Title: Ovis aries JEQ12_005272 (Uncharacterized protein)

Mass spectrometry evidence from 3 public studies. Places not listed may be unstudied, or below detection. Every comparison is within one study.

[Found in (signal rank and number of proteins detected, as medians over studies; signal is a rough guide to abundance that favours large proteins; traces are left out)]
• lymphatic muscle cells [#12 of 770 (1 study)]
• liver [#160 of 4800 (1 study)]

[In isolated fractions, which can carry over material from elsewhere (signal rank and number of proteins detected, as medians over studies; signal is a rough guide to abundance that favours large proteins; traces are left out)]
• amniotic epithelial cells, microvesicle-depleted culture medium [#210 of 2100 (1 study)]
• amniotic epithelial cells, culture medium [#290 of 2400 (1 study)]